# ppgn-1 ParaPleGiN AAA protease family, Caenorhabditis elegans [G5EDB6]

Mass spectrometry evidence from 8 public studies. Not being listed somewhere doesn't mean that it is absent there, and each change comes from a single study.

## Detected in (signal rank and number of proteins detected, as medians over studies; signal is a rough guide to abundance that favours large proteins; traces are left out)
- young adult	no. 1600 of 5200 (2 studies, 1100 to 2200)
- whole animal	no. 2200 of 5500 (2 studies, 2100 to 2400)
- whole body	no. 3200 of 5100 (3 studies, 2800 to 3300)

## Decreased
- day 6 vs day 0, wild type [insoluble protein aggregates from Caenorhabditis elegans]: 1.5-fold (n=3)